Title: Escherichia coli yjaG, Uncharacterized protein YjaG [P32680]

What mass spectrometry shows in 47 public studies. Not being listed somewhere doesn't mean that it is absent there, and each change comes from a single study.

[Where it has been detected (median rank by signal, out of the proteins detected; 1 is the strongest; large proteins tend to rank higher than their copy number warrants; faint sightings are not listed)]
cultured cells (Escherichia coli with Escherichia virus T7) [rank 800 of 2700 (1 study)]
biofilm [rank 970 of 2100 (2 studies, 920 to 1000)]
cultured cells (Escherichia coli with Escherichia phage hildybeyeler) [rank 1100 of 2400 (1 study)]
cultured cells [rank 970 of 1900 (42 studies, middle half 790 to 1200)]
cultured cells (Escherichia coli with Eggerthella lenta) [rank 880 of 1300 (1 study)]
cultured cells (Escherichia coli with Piromyces finnis) [rank 980 of 1600 (1 study)]

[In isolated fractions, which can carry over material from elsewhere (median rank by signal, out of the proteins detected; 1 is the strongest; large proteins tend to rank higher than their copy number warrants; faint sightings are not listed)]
cultured cells, protein aggregates [rank 680 of 2400 (1 study)]

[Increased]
5x rnpA49 amplification vs rnpA49 parent, both at 30 C [Escherichia coli K-12 MG1655 cultures]: 1.4× (n=2)

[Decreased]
periplasmic hGH production (DsbA signal peptide) vs empty vector [Escherichia coli W3110 Δrha cells carrying a rhamnose-inducible expression vector, grown in LB]: quantified only in empty vector (n=3)
periplasmic hGH production (OmpA signal peptide) vs empty vector [Escherichia coli W3110 Δrha cells carrying a rhamnose-inducible expression vector, grown in LB]: quantified only in empty vector (n=3)
periplasmic hGH production (PhoA signal peptide) vs empty vector [Escherichia coli W3110 Δrha cells carrying a rhamnose-inducible expression vector, grown in LB]: 1.8× (n=3)
miaA deletion vs wild type [extraintestinal pathogenic Escherichia coli strain UTI89 grown in LB to mid-log phase]: 1.7× (n=3)
stationary phase (22 h) vs exponential phase (3 h) [Escherichia coli BLR(DE3) cells grown in Luria Bertani broth]: 2.5× (n=5)